# Large ribosomal subunit protein eL30 (I79_011057), Cricetulus griseus

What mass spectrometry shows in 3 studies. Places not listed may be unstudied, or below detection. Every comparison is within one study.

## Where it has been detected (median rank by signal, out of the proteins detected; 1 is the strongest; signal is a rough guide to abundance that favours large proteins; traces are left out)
• CHO-K1GS cells	no. 1200 of 4700 (1 study)
• CHO-K1 cells	no. 1400 of 5000 (2 studies, 890 to 1900)

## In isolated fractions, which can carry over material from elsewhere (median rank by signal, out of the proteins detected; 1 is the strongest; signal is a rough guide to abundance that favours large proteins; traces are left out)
• CHO cells, subcellular fractions pooled	no. 630 of 4600 (1 study)

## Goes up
• ArtB subunit (7.25 µg/ml, 4 h) vs buffer — Chinese hamster ovary CHO-K1 cells — 1.5× (n=4)